## PPFIA2 – Liprin-alpha-2, Homo sapiens [O75334]

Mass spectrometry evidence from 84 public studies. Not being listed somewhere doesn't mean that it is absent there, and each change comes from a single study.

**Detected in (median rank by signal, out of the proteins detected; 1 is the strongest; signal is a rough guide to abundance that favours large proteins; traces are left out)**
- prefrontal cortex  #490 of 8500 (1 study)
- iPSC-derived cortical neurons  #390 of 4600 (1 study)
- hippocampal graft (Homo sapiens with Mus musculus)  #550 of 7600 (1 study)
- perirhinal cortex  #670 of 4900 (1 study)
- entorhinal cortex  #810 of 4800 (1 study)
- LNCaP AI cells  #1200 of 6700 (1 study)
- cortical organoids  #1000 of 4900 (3 studies, 950 to 2700)
- dentate gyrus  #1100 of 4900 (1 study)
- temporal cortex  #1100 of 4800 (2 studies, 1000 to 1300)
- VCaP cells  #1400 of 7100 (1 study)
- hippocampus  #1200 of 4200 (3 studies, 910 to 3200)
- iPSC-derived neural cells  #1800 of 8300 (1 study)
- white matter  #1500 of 4700 (2 studies, 1200 to 1700)
- hCMEC/D3 cells  #1200 of 3200 (1 study)
- midbrain organoids  #1100 of 2500 (1 study)
- iPSC-derived neurons  #1800 of 6900 (3 studies, 1600 to 2400)
- cerebral cortex  #1700 of 5500 (5 studies, 920 to 3700)
- temporal lobe  #1500 of 3800 (1 study)
- amygdala  #1100 of 1700 (1 study)
- substantia nigra  #1900 of 5000 (2 studies, 1500 to 2300)
- induced neurons  #2600 of 7800 (2 studies, 1700 to 3400)
- olfactory bulb  #1500 of 2700 (1 study)
- iPSC-derived astrocytes (Homo sapiens with JC polyomavirus)  #2700 of 7600 (1 study)
- occipital cortex  #1900 of 3800 (1 study)
- frontal cortex  #2100 of 3700 (3 studies, 1800 to 2200)
- brain  #2400 of 4700 (5 studies, 1100 to 2600)
- middle temporal gyrus  #2000 of 3200 (1 study)
- LNCaP cells  #2800 of 6300 (5 studies, 1500 to 3800)
- OCI-AML3 cells  #2400 of 4300 (1 study)
- medulla oblongata  #2000 of 2900 (1 study)
- cerebral organoids  #3100 of 6800 (4 studies, 2300 to 5000)
- parietal cortex  #2300 of 3700 (1 study)
- aortic smooth muscle cells  #2900 of 5300 (1 study)
- CA1 region of hippocampus  #3100 of 5300 (1 study)
- THP-1 macrophages (Homo sapiens with Vaccinia virus)  #3800 of 7200 (1 study)
- THP-1 macrophages  #3700 of 7100 (1 study)
- AML cells  #3700 of 6600 (1 study)
- LS1034 cells  #4000 of 7900 (1 study)
- choroid plexus organoids  #3700 of 6300 (1 study)
- telencephalic organoids  #3600 of 5900 (1 study)
- A375 cells  #3700 of 6100 (1 study)
- iPSC-derived midbrain dopaminergic neurons  #4000 of 6800 (2 studies, 3500 to 4400)
- iPSC-derived dopaminergic neurons  #4500 of 8800 (1 study)
- ovarian tumor  #4600 of 8900 (1 study)
- KCNR cells  #4600 of 8700 (1 study)
- Mast97 cells  #4600 of 8700 (1 study)
- glioblastoma cells  #4200 of 7200 (1 study)
- BT-549 cells  #4300 of 7500 (1 study)
- HAP1 cells  #4700 of 8600 (3 studies, 3700 to 5100)
- iPSC-derived neuronal cells  #4600 of 7600 (1 study)
- neurons  #4000 of 5800 (1 study)
- MAST109 cells  #5000 of 8700 (1 study)
- SEM cells  #4900 of 8100 (1 study)
- SUM159PT cells  #4800 of 7200 (1 study)
- prostate cancer cells  #5200 of 8400 (2 studies, 4500 to 6000)
- SH-SY5Y cells  #5500 of 9000 (2 studies, 5200 to 5800)

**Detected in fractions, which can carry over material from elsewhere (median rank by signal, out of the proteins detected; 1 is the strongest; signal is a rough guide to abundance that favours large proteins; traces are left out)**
- cerebral cortex, synaptoneurosomes  #600 of 5400 (1 study)
- brain, sarkosyl-insoluble fraction  #430 of 2500 (1 study)
- angular gyrus, sarkosyl-insoluble fraction  #1400 of 7500 (1 study)

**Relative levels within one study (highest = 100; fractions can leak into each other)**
- esophagus cancer cell lines 100, upper aerodigestive tract cancer cell lines 62, bone cancer cell lines 56, thyroid cancer cells 51, down to haematopoietic and lymphoid cancer cell lines 25

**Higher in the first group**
- cortical organoids (IDMA medium) vs undifferentiated iPSCs, in 10-week cortical organoids differentiated from human induced pluripotent stem cells vs human induced pluripotent stem cells (UCLiOO017-A-1 line): 8.7× (n=3)
- cortical organoids (BrainPhys medium) vs undifferentiated iPSCs, in 10-week cortical organoids differentiated from human induced pluripotent stem cells vs human induced pluripotent stem cells (UCLiOO017-A-1 line): 4× (n=3)
- 14 days of differentiation (PBS) vs undifferentiated, in human neural stem cells differentiated in culture for 14 days vs human neural stem cells in culture: quantified only in PBS (n=3)
- Ngn2-induced neurons (18 days) vs hiPSCs, in human hiPSC-derived Ngn2-induced neurons vs human hiPSCs: 5× (n=2)
- day 15 vs day 9 of differentiation, in human iPSC-derived NGN2-induced glial-free excitatory neurons (igNeurons) differentiated from iPSCs: 1.6× (n=3)
- day 7 of neuronal induction vs undifferentiated iPSCs, in human iPSC-derived cells carrying doxycycline-inducible NGN2, cultured feeder-free: quantified only in Day 7 neurons (n=3)
- day 14 of neuronal induction vs undifferentiated iPSCs, in human iPSC-derived cells carrying doxycycline-inducible NGN2, cultured feeder-free: quantified only in Day 14 neurons (n=3)
- day 7 of neuronal differentiation vs undifferentiated iPSCs, in human KOLF2.1J iPSCs differentiated into neurons in culture: 680× (n=5)
- day 10 of neuronal differentiation vs undifferentiated iPSCs, in human KOLF2.1J iPSCs differentiated into neurons in culture: 1800× (n=5)
- day 14 of neuronal differentiation vs undifferentiated iPSCs, in human KOLF2.1J iPSCs differentiated into neurons in culture: 3200× (n=5)
- day 21 of neuronal differentiation vs undifferentiated iPSCs, in human KOLF2.1J iPSCs differentiated into neurons in culture: 4900× (n=5)
- day 28 of neuronal differentiation vs undifferentiated iPSCs, in human KOLF2.1J iPSCs differentiated into neurons in culture: 5700× (n=5)
- LNCaP prostate cancer cells vs benign RWPE-1 cells, both in MEM, in human LNCaP prostate cancer cells vs human RWPE-1 benign prostate epithelial cells: quantified only in LNCaP (n=3)
- day 15 of differentiation vs day 0, wild type, in human LUHMES cells differentiated towards neurons in culture: 2.1× (n=3)
- day 3 vs day 0 of neuronal induction, 2D culture, in human ReNcell neural stem cells differentiated into neurons: 1.3× (n=2)
- day 8 vs day 0 of neuronal induction, 2D culture, in human ReNcell neural stem cells differentiated into neurons: 2.1× (n=2)
- day 18 vs day 0 of neuronal induction, 2D culture, in human ReNcell neural stem cells differentiated into neurons: 1.7× (n=2)
- day 90 vs day 60, in intact dorsal forebrain-enriched telencephalic organoids grown from human H9 embryonic stem cells: 1.3× (n=3)

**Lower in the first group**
- TGS1 knockdown vs control shRNA, in human acute myeloid leukaemia cells: 1.8× (n=3)
- BRG1 knockout after 8 months vs early time point, in human HCT116 colorectal cancer cells: 1.5× (n=2)
- iPSC 201B7 vs parental dermal fibroblasts, in human induced pluripotent stem cells 201B7 vs human dermal fibroblasts HDF1388 in culture: quantified only in Fibroblasts (n=3)
- HSV-1 (MOI 0.1, 5 days) vs mock infection, in human iPSC-derived (KOLF2.1J) neurons differentiated for 21 days: 1.6× (n=3)
- 10 nM R1881 vs ethanol vehicle, in human LNCaP cells grown in charcoal-stripped serum medium: 1.6× (n=3)
- 1 nM R1881 for 28 h vs DMSO, in human VCaP prostate cancer cells after 2 days in hormone-deprived medium: 2.3× (n=3)

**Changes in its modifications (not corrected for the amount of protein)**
- S594 phosphorylation (O75334): 10% serum (10 min) vs untreated, in human cardiac myocytes (HCM) in culture: 3.5× higher (n=4)
- S687 phosphorylation (O75334): 10% serum (10 min) vs untreated, in human cardiac myocytes (HCM) in culture: 14× higher (n=4)
- S774 phosphorylation (O75334): 10% serum (10 min) vs untreated, in human cardiac myocytes (HCM) in culture: 5.5× lower (n=4)